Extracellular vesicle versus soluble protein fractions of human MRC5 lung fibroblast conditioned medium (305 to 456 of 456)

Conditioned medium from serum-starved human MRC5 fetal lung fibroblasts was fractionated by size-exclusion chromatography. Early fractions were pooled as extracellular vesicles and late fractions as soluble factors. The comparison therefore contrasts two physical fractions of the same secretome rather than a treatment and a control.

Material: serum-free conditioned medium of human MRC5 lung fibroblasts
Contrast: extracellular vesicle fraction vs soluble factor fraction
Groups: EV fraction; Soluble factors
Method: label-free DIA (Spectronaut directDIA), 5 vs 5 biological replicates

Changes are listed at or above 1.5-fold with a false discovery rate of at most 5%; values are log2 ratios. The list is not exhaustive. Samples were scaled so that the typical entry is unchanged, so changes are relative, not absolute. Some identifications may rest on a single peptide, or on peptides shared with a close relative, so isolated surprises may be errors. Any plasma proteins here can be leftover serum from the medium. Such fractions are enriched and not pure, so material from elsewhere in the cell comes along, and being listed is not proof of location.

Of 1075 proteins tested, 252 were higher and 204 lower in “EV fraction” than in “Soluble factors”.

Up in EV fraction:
{"Symbol": "RAB21", "Description": "Ras-related protein Rab-21", "Log2 ratio": "+2.3", "Replicates agreeing": "5/5"}
{"Symbol": "DNAJA2", "Description": "DnaJ homolog subfamily A member 2", "Log2 ratio": "+2.3", "Replicates agreeing": "4/4"}
{"Symbol": "ACTB", "Description": "Actin, cytoplasmic 1", "Log2 ratio": "+2.3", "Replicates agreeing": "5/5"}
{"Symbol": "GLUL", "Description": "Glutamine synthetase", "Log2 ratio": "+2.3", "Replicates agreeing": "2/2"}
{"Symbol": "TNC", "Description": "Tenascin", "Log2 ratio": "+2.3", "Replicates agreeing": "5/5"}
{"Symbol": "TNFAIP6", "Description": "Tumor necrosis factor-inducible gene 6 protein", "Log2 ratio": "+2.2", "Replicates agreeing": "5/5"}
{"Symbol": "LAMA2", "Description": "Laminin subunit alpha-2", "Log2 ratio": "+2.2", "Replicates agreeing": "5/5"}
{"Symbol": "H2BC11/H2BC17/H2BC3/…", "Description": "Histone H2B type 1-J", "Log2 ratio": "+2.2", "Replicates agreeing": "5/5"}
{"Symbol": "MARCKSL1", "Description": "MARCKS-related protein", "Log2 ratio": "+2.2", "Replicates agreeing": "5/5"}
{"Symbol": "GPC6", "Description": "Glypican-6", "Log2 ratio": "+2.1", "Replicates agreeing": "5/5"}
{"Symbol": "CAT", "Description": "Catalase", "Log2 ratio": "+2.1", "Replicates agreeing": "5/5"}
{"Symbol": "ADAM10", "Description": "Disintegrin and metalloproteinase domain-containing protein 10", "Log2 ratio": "+2.1", "Replicates agreeing": "5/5"}
{"Symbol": "RPL13", "Description": "Large ribosomal subunit protein eL13", "Log2 ratio": "+2.1", "Replicates agreeing": "4/4"}
{"Symbol": "RPS26", "Description": "Small ribosomal subunit protein eS26", "Log2 ratio": "+2.1", "Replicates agreeing": "4/4"}
{"Symbol": "ITGA5", "Description": "Integrin alpha-5", "Log2 ratio": "+2.1", "Replicates agreeing": "5/5"}
{"Symbol": "COL6A3", "Description": "Collagen alpha-3(VI) chain", "Log2 ratio": "+2.1", "Replicates agreeing": "5/5"}
{"Symbol": "PDGFRB", "Description": "Platelet-derived growth factor receptor beta", "Log2 ratio": "+2.1", "Replicates agreeing": "5/5"}
{"Symbol": "CPS1", "Description": "Carbamoyl-phosphate synthase [ammonia], mitochondrial", "Log2 ratio": "+2.1", "Replicates agreeing": "5/5"}
{"Symbol": "RPS3A", "Description": "Small ribosomal subunit protein eS1", "Log2 ratio": "+2.1", "Replicates agreeing": "2/2"}
{"Symbol": "GLG1", "Description": "Golgi apparatus protein 1", "Log2 ratio": "+2.0", "Replicates agreeing": "5/5"}
{"Symbol": "FASN", "Description": "Fatty acid synthase", "Log2 ratio": "+2.0", "Replicates agreeing": "5/5"}
{"Symbol": "VWA1", "Description": "von Willebrand factor A domain-containing protein 1", "Log2 ratio": "+2.0", "Replicates agreeing": "5/5"}
{"Symbol": "HNRNPU", "Description": "Heterogeneous nuclear ribonucleoprotein U", "Log2 ratio": "+2.0", "Replicates agreeing": "5/5"}
{"Symbol": "COL7A1", "Description": "Collagen alpha-1(VII) chain", "Log2 ratio": "+2.0", "Replicates agreeing": "5/5"}
{"Symbol": "CACNA2D1", "Description": "Voltage-dependent calcium channel subunit alpha-2/delta-1", "Log2 ratio": "+2.0", "Replicates agreeing": "4/4"}
{"Symbol": "RPL18", "Description": "Large ribosomal subunit protein eL18", "Log2 ratio": "+2.0", "Replicates agreeing": "4/4"}
{"Symbol": "EMILIN1", "Description": "EMILIN-1", "Log2 ratio": "+2.0", "Replicates agreeing": "5/5"}
{"Symbol": "LUC7L2", "Description": "Putative RNA-binding protein Luc7-like 2", "Log2 ratio": "+1.9", "Replicates agreeing": "3/3"}
{"Symbol": "COL6A2", "Description": "Collagen alpha-2(VI) chain", "Log2 ratio": "+1.9", "Replicates agreeing": "5/5"}
{"Symbol": "HGS", "Description": "Hepatocyte growth factor-regulated tyrosine kinase substrate", "Log2 ratio": "+1.9", "Replicates agreeing": "5/5"}
{"Symbol": "TUBB6", "Description": "Tubulin beta-6 chain", "Log2 ratio": "+1.9", "Replicates agreeing": "5/5"}
{"Symbol": "PACSIN3", "Description": "Protein kinase C and casein kinase substrate in neurons protein 3", "Log2 ratio": "+1.9", "Replicates agreeing": "5/5"}
{"Symbol": "FARP1", "Description": "FERM, ARHGEF and pleckstrin domain-containing protein 1", "Log2 ratio": "+1.9", "Replicates agreeing": "4/5"}
{"Symbol": "GNB4", "Description": "Guanine nucleotide-binding protein subunit beta-4", "Log2 ratio": "+1.8", "Replicates agreeing": "3/3"}
{"Symbol": "EIF5A", "Description": "Eukaryotic translation initiation factor 5A-1", "Log2 ratio": "+1.8", "Replicates agreeing": "5/5"}
{"Symbol": "BLVRA", "Description": "Biliverdin reductase A", "Log2 ratio": "+1.8", "Replicates agreeing": "5/5"}
{"Symbol": "ARF4", "Description": "ADP-ribosylation factor 4", "Log2 ratio": "+1.8", "Replicates agreeing": "4/4"}
{"Symbol": "APRT", "Description": "Adenine phosphoribosyltransferase", "Log2 ratio": "+1.8", "Replicates agreeing": "3/3"}
{"Symbol": "RPS9", "Description": "Small ribosomal subunit protein uS4", "Log2 ratio": "+1.8", "Replicates agreeing": "4/4"}
{"Symbol": "RPL8", "Description": "Large ribosomal subunit protein uL2", "Log2 ratio": "+1.8", "Replicates agreeing": "5/5"}
{"Symbol": "FAP", "Description": "Prolyl endopeptidase FAP", "Log2 ratio": "+1.8", "Replicates agreeing": "4/4"}
{"Symbol": "AHNAK", "Description": "Neuroblast differentiation-associated protein AHNAK", "Log2 ratio": "+1.8", "Replicates agreeing": "5/5"}
{"Symbol": "H2AC20/H2AC18", "Description": "Histone H2A type 2-C", "Log2 ratio": "+1.8", "Replicates agreeing": "5/5"}
{"Symbol": "MACROH2A1", "Description": "Core histone macro-H2A.1", "Log2 ratio": "+1.8", "Replicates agreeing": "3/3"}
{"Symbol": "EHD3", "Description": "EH domain-containing protein 3", "Log2 ratio": "+1.7", "Replicates agreeing": "5/5"}
{"Symbol": "RAB13", "Description": "Ras-related protein Rab-13", "Log2 ratio": "+1.7", "Replicates agreeing": "5/5"}
{"Symbol": "PSMC4", "Description": "26S proteasome regulatory subunit 6B", "Log2 ratio": "+1.7", "Replicates agreeing": "4/4"}
{"Symbol": "RPS14", "Description": "Small ribosomal subunit protein uS11", "Log2 ratio": "+1.7", "Replicates agreeing": "5/5"}
{"Symbol": "GNB2", "Description": "Guanine nucleotide-binding protein G(I)/G(S)/G(T) subunit beta-2", "Log2 ratio": "+1.6", "Replicates agreeing": "5/5"}
{"Symbol": "MCAM", "Description": "Cell surface glycoprotein MUC18", "Log2 ratio": "+1.6", "Replicates agreeing": "5/5"}
{"Symbol": "RAB5B", "Description": "Ras-related protein Rab-5B", "Log2 ratio": "+1.6", "Replicates agreeing": "4/5"}
{"Symbol": "RPS4X", "Description": "Small ribosomal subunit protein eS4, X isoform", "Log2 ratio": "+1.6", "Replicates agreeing": "5/5"}
{"Symbol": "STK17A", "Description": "Serine/threonine-protein kinase 17A", "Log2 ratio": "+1.6", "Replicates agreeing": "5/5"}
{"Symbol": "EHD1", "Description": "EH domain-containing protein 1", "Log2 ratio": "+1.6", "Replicates agreeing": "4/4"}
{"Symbol": "RPL15", "Description": "Large ribosomal subunit protein eL15", "Log2 ratio": "+1.6", "Replicates agreeing": "5/5"}
{"Symbol": "RPS6", "Description": "Small ribosomal subunit protein eS6", "Log2 ratio": "+1.6", "Replicates agreeing": "4/4"}
{"Symbol": "ANXA2", "Description": "Annexin A2", "Log2 ratio": "+1.6", "Replicates agreeing": "5/5"}
{"Symbol": "LRRC17", "Description": "Leucine-rich repeat-containing protein 17", "Log2 ratio": "+1.6", "Replicates agreeing": "5/5"}
{"Symbol": "RPL18A", "Description": "Large ribosomal subunit protein eL20", "Log2 ratio": "+1.6", "Replicates agreeing": "4/4"}
{"Symbol": "RSU1", "Description": "Ras suppressor protein 1", "Log2 ratio": "+1.5", "Replicates agreeing": "2/2"}
{"Symbol": "RPS8", "Description": "Small ribosomal subunit protein eS8", "Log2 ratio": "+1.5", "Replicates agreeing": "5/5"}
{"Symbol": "COL6A1", "Description": "Collagen alpha-1(VI) chain", "Log2 ratio": "+1.5", "Replicates agreeing": "5/5"}
{"Symbol": "BHMT", "Description": "Betaine--homocysteine S-methyltransferase 1", "Log2 ratio": "+1.5", "Replicates agreeing": "3/3"}
{"Symbol": "CLTC", "Description": "Clathrin heavy chain 1", "Log2 ratio": "+1.5", "Replicates agreeing": "5/5"}
{"Symbol": "SDC4", "Description": "Syndecan-4", "Log2 ratio": "+1.5", "Replicates agreeing": "5/5"}
{"Symbol": "TUBB2B", "Description": "Tubulin beta-2B chain", "Log2 ratio": "+1.4", "Replicates agreeing": "4/4"}
{"Symbol": "NTN4", "Description": "Netrin-4", "Log2 ratio": "+1.4", "Replicates agreeing": "5/5"}
{"Symbol": "RPL35A", "Description": "Large ribosomal subunit protein eL33", "Log2 ratio": "+1.4", "Replicates agreeing": "5/5"}
{"Symbol": "NAGK", "Description": "N-acetyl-D-glucosamine kinase", "Log2 ratio": "+1.4", "Replicates agreeing": "4/4"}
{"Symbol": "RPS18", "Description": "Small ribosomal subunit protein uS13", "Log2 ratio": "+1.3", "Replicates agreeing": "5/5"}
{"Symbol": "ETFA", "Description": "Electron transfer flavoprotein subunit alpha, mitochondrial", "Log2 ratio": "+1.3", "Replicates agreeing": "3/3"}
{"Symbol": "HLA-A", "Description": "HLA class I histocompatibility antigen, A alpha chain", "Log2 ratio": "+1.3", "Replicates agreeing": "5/5"}
{"Symbol": "DYNC1H1", "Description": "Cytoplasmic dynein 1 heavy chain 1", "Log2 ratio": "+1.3", "Replicates agreeing": "5/5"}
{"Symbol": "CDC42", "Description": "Cell division control protein 42 homolog", "Log2 ratio": "+1.3", "Replicates agreeing": "5/5"}
{"Symbol": "S100A11", "Description": "Protein S100-A11", "Log2 ratio": "+1.3", "Replicates agreeing": "5/5"}
{"Symbol": "CFL1", "Description": "Cofilin-1", "Log2 ratio": "+1.2", "Replicates agreeing": "5/5"}
{"Symbol": "RAB10", "Description": "Ras-related protein Rab-10", "Log2 ratio": "+1.1", "Replicates agreeing": "5/5"}
{"Symbol": "HSPA1A/HSPA1B", "Description": "Heat shock 70 kDa protein 1A", "Log2 ratio": "+1.1", "Replicates agreeing": "5/5"}
{"Symbol": "RAB14", "Description": "Ras-related protein Rab-14", "Log2 ratio": "+1.1", "Replicates agreeing": "5/5"}
{"Symbol": "EGFR", "Description": "Epidermal growth factor receptor", "Log2 ratio": "+1.0", "Replicates agreeing": "4/4"}
{"Symbol": "COL5A1", "Description": "Collagen alpha-1(V) chain", "Log2 ratio": "+1.0", "Replicates agreeing": "5/5"}
{"Symbol": "RHOC", "Description": "Rho-related GTP-binding protein RhoC", "Log2 ratio": "+0.8", "Replicates agreeing": "5/5"}

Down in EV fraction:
{"Gene name": "P3H1", "Protein name": "Prolyl 3-hydroxylase 1", "Log2 ratio": -1.9, "Replicates agreeing": "4/4"}
{"Gene name": "ACTR3", "Protein name": "Actin-related protein 3", "Log2 ratio": -1.9, "Replicates agreeing": "5/5"}
{"Gene name": "PSMB1", "Protein name": "Proteasome subunit beta type-1", "Log2 ratio": -1.8, "Replicates agreeing": "3/3"}
{"Gene name": "PODN", "Protein name": "Podocan", "Log2 ratio": -1.8, "Replicates agreeing": "3/3"}
{"Gene name": "CPA4", "Protein name": "Carboxypeptidase A4", "Log2 ratio": -1.8, "Replicates agreeing": "5/5"}
{"Gene name": "YWHAG", "Protein name": "14-3-3 protein gamma", "Log2 ratio": -1.8, "Replicates agreeing": "5/5"}
{"Gene name": "GSTP1", "Protein name": "Glutathione S-transferase P", "Log2 ratio": -1.8, "Replicates agreeing": "4/4"}
{"Gene name": "EIF3B", "Protein name": "Eukaryotic translation initiation factor 3 subunit B", "Log2 ratio": -1.8, "Replicates agreeing": "5/5"}
{"Gene name": "FLNA", "Protein name": "Filamin-A", "Log2 ratio": -1.8, "Replicates agreeing": "5/5"}
{"Gene name": "YWHAH", "Protein name": "14-3-3 protein eta", "Log2 ratio": -1.8, "Replicates agreeing": "5/5"}
{"Gene name": "PLOD1", "Protein name": "Procollagen-lysine,2-oxoglutarate 5-dioxygenase 1", "Log2 ratio": -1.8, "Replicates agreeing": "5/5"}
{"Gene name": "GARS1", "Protein name": "Glycine--tRNA ligase", "Log2 ratio": -1.8, "Replicates agreeing": "4/4"}
{"Gene name": "MAP1B", "Protein name": "Microtubule-associated protein 1B", "Log2 ratio": -1.7, "Replicates agreeing": "4/4"}
{"Gene name": "PLS3", "Protein name": "Plastin-3", "Log2 ratio": -1.7, "Replicates agreeing": "4/4"}
{"Gene name": "FBLN1", "Protein name": "Fibulin-1", "Log2 ratio": -1.7, "Replicates agreeing": "5/5"}
{"Gene name": "DCHS1", "Protein name": "Protocadherin-16", "Log2 ratio": -1.7, "Replicates agreeing": "4/4"}
{"Gene name": "AP2B1", "Protein name": "AP-2 complex subunit beta", "Log2 ratio": -1.7, "Replicates agreeing": "5/5"}
{"Gene name": "BMP1", "Protein name": "Bone morphogenetic protein 1", "Log2 ratio": -1.7, "Replicates agreeing": "3/3"}
{"Gene name": "VPS35", "Protein name": "Vacuolar protein sorting-associated protein 35", "Log2 ratio": -1.7, "Replicates agreeing": "4/4"}
{"Gene name": "ENO2", "Protein name": "Gamma-enolase", "Log2 ratio": -1.7, "Replicates agreeing": "4/4"}
{"Gene name": "USP5", "Protein name": "Ubiquitin carboxyl-terminal hydrolase 5", "Log2 ratio": -1.7, "Replicates agreeing": "5/5"}
{"Gene name": "UBA2", "Protein name": "SUMO-activating enzyme subunit 2", "Log2 ratio": -1.7, "Replicates agreeing": "3/3"}
{"Gene name": "VCP", "Protein name": "Transitional endoplasmic reticulum ATPase", "Log2 ratio": -1.6, "Replicates agreeing": "5/5"}
{"Gene name": "TGFB1", "Protein name": "Transforming growth factor beta-1 proprotein", "Log2 ratio": -1.6, "Replicates agreeing": "4/4"}
{"Gene name": "PGK1", "Protein name": "Phosphoglycerate kinase 1", "Log2 ratio": -1.6, "Replicates agreeing": "5/5"}
{"Gene name": "P4HB", "Protein name": "Protein disulfide-isomerase", "Log2 ratio": -1.6, "Replicates agreeing": "5/5"}
{"Gene name": "APP", "Protein name": "Amyloid-beta precursor protein", "Log2 ratio": -1.6, "Replicates agreeing": "5/5"}
{"Gene name": "OTUB1", "Protein name": "Ubiquitin thioesterase OTUB1", "Log2 ratio": -1.6, "Replicates agreeing": "2/2"}
{"Gene name": "MFAP4", "Protein name": "Microfibril-associated glycoprotein 4", "Log2 ratio": -1.6, "Replicates agreeing": "5/5"}
{"Gene name": "FAH", "Protein name": "Fumarylacetoacetase", "Log2 ratio": -1.5, "Replicates agreeing": "2/2"}
{"Gene name": "PPP2R1A", "Protein name": "Serine/threonine-protein phosphatase 2A 65 kDa regulatory subunit A alpha isoform", "Log2 ratio": -1.5, "Replicates agreeing": "5/5"}
{"Gene name": "FSCN1", "Protein name": "Fascin", "Log2 ratio": -1.5, "Replicates agreeing": "5/5"}
{"Gene name": "LTBP4", "Protein name": "Latent-transforming growth factor beta-binding protein 4", "Log2 ratio": -1.5, "Replicates agreeing": "4/4"}
{"Gene name": "APEH", "Protein name": "Acylamino-acid-releasing enzyme", "Log2 ratio": -1.5, "Replicates agreeing": "3/3"}
{"Gene name": "MYL6", "Protein name": "Myosin light polypeptide 6", "Log2 ratio": -1.5, "Replicates agreeing": "3/3"}
{"Gene name": "FLNB", "Protein name": "Filamin-B", "Log2 ratio": -1.5, "Replicates agreeing": "5/5"}
{"Gene name": "CTHRC1", "Protein name": "Collagen triple helix repeat-containing protein 1", "Log2 ratio": -1.5, "Replicates agreeing": "5/5"}
{"Gene name": "TALDO1", "Protein name": "Transaldolase", "Log2 ratio": -1.5, "Replicates agreeing": "4/4"}
{"Gene name": "SEC23A", "Protein name": "Protein transport protein Sec23A", "Log2 ratio": -1.5, "Replicates agreeing": "5/5"}
{"Gene name": "XPO1", "Protein name": "Exportin-1", "Log2 ratio": -1.4, "Replicates agreeing": "2/2"}
{"Gene name": "POTEJ", "Protein name": "POTE ankyrin domain family member J", "Log2 ratio": -1.4, "Replicates agreeing": "5/5"}
{"Gene name": "UBA1", "Protein name": "Ubiquitin-like modifier-activating enzyme 1", "Log2 ratio": -1.4, "Replicates agreeing": "5/5"}
{"Gene name": "S100A6", "Protein name": "Protein S100-A6", "Log2 ratio": -1.4, "Replicates agreeing": "5/5"}
{"Gene name": "FLNC", "Protein name": "Filamin-C", "Log2 ratio": -1.4, "Replicates agreeing": "5/5"}
{"Gene name": "DPYSL2", "Protein name": "Dihydropyrimidinase-related protein 2", "Log2 ratio": -1.4, "Replicates agreeing": "5/5"}
{"Gene name": "CAPN2", "Protein name": "Calpain-2 catalytic subunit", "Log2 ratio": -1.4, "Replicates agreeing": "4/4"}
{"Gene name": "CAPZA2", "Protein name": "F-actin-capping protein subunit alpha-2", "Log2 ratio": -1.4, "Replicates agreeing": "5/5"}
{"Gene name": "HSPD1", "Protein name": "60 kDa heat shock protein, mitochondrial", "Log2 ratio": -1.3, "Replicates agreeing": "4/5"}
{"Gene name": "CAPZB", "Protein name": "F-actin-capping protein subunit beta", "Log2 ratio": -1.3, "Replicates agreeing": "4/4"}
{"Gene name": "EFTUD2", "Protein name": "116 kDa U5 small nuclear ribonucleoprotein component", "Log2 ratio": -1.3, "Replicates agreeing": "5/5"}
{"Gene name": "PAFAH1B1", "Protein name": "Platelet-activating factor acetylhydrolase IB subunit beta", "Log2 ratio": -1.3, "Replicates agreeing": "4/4"}
{"Gene name": "RPL10A", "Protein name": "Large ribosomal subunit protein uL1", "Log2 ratio": -1.3, "Replicates agreeing": "4/4"}
{"Gene name": "EEF2", "Protein name": "Elongation factor 2", "Log2 ratio": -1.3, "Replicates agreeing": "5/5"}
{"Gene name": "PSMA3", "Protein name": "Proteasome subunit alpha type-3", "Log2 ratio": -1.3, "Replicates agreeing": "5/5"}
{"Gene name": "PGAM1", "Protein name": "Phosphoglycerate mutase 1", "Log2 ratio": -1.3, "Replicates agreeing": "4/4"}
{"Gene name": "SMS", "Protein name": "Spermine synthase", "Log2 ratio": -1.3, "Replicates agreeing": "4/4"}
{"Gene name": "SEPTIN11", "Protein name": "Septin-11", "Log2 ratio": -1.3, "Replicates agreeing": "4/4"}
{"Gene name": "DPYSL3", "Protein name": "Dihydropyrimidinase-related protein 3", "Log2 ratio": -1.2, "Replicates agreeing": "5/5"}
{"Gene name": "RANGAP1", "Protein name": "Ran GTPase-activating protein 1", "Log2 ratio": -1.2, "Replicates agreeing": "5/5"}
{"Gene name": "BGN", "Protein name": "Biglycan", "Log2 ratio": -1.2, "Replicates agreeing": "5/5"}
{"Gene name": "PKM", "Protein name": "Pyruvate kinase PKM", "Log2 ratio": -1.2, "Replicates agreeing": "5/5"}
{"Gene name": "YBX1", "Protein name": "Y-box-binding protein 1", "Log2 ratio": -1.1, "Replicates agreeing": "4/4"}
{"Gene name": "WDR1", "Protein name": "WD repeat-containing protein 1", "Log2 ratio": -1.1, "Replicates agreeing": "5/5"}
{"Gene name": "TLN1", "Protein name": "Talin-1", "Log2 ratio": -1.1, "Replicates agreeing": "5/5"}
{"Gene name": "PLEC", "Protein name": "Plectin", "Log2 ratio": -1.0, "Replicates agreeing": "5/5"}
{"Gene name": "IGF2R", "Protein name": "Cation-independent mannose-6-phosphate receptor", "Log2 ratio": -1.0, "Replicates agreeing": "5/5"}
{"Gene name": "ACTG1", "Protein name": "Actin, cytoplasmic 2", "Log2 ratio": -1.0, "Replicates agreeing": "5/5"}
{"Gene name": "EEF1G", "Protein name": "Elongation factor 1-gamma", "Log2 ratio": -0.9, "Replicates agreeing": "5/5"}
{"Gene name": "CSPG4", "Protein name": "Chondroitin sulfate proteoglycan 4", "Log2 ratio": -0.9, "Replicates agreeing": "5/5"}
{"Gene name": "LTBP1", "Protein name": "Latent-transforming growth factor beta-binding protein 1", "Log2 ratio": -0.9, "Replicates agreeing": "5/5"}